Cpa2 (Carboxypeptidase A2) in Mus musculus

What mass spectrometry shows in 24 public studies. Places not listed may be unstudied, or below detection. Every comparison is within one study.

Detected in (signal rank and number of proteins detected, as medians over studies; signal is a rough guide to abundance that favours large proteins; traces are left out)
  pancreatic epithelial cells | no. 86 of 5400 (1 study)
  pancreas | no. 80 of 2700 (5 studies, 50 to 200)
  amniotic fluid | no. 230 of 530 (1 study)
  feces (microbial community with Mus musculus) | no. 290 of 750 (1 study)
  pancreatic islets | no. 1600 of 5700 (6 studies, 460 to 4500)
  jejunum | no. 2100 of 7600 (2 studies, 850 to 3300)
  intestine | no. 2500 of 6000 (4 studies, 340 to 3400)
  stomach | no. 3600 of 8000 (2 studies, 2000 to 5200)
  small intestine | no. 4400 of 6900 (1 study)
  spleen | no. 5100 of 8200 (2 studies, 4800 to 5500)

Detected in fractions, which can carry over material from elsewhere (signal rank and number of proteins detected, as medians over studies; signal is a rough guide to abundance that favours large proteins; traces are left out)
  pancreas, soluble fraction | no. 150 of 4000 (1 study)
  feces, extracellular proteins (Mus musculus with microbial community) | no. 65 of 370 (1 study)

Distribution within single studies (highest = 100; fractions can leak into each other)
  liver 100, brain 21, kidney 13

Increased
  2'-fucosyllactose supplementation vs none, both on a high-fat diet, in faeces of mice: 4.9-fold (n=9)

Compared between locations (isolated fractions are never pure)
  liver vs brain, in Mus musculus: 4.7-fold higher (n=2)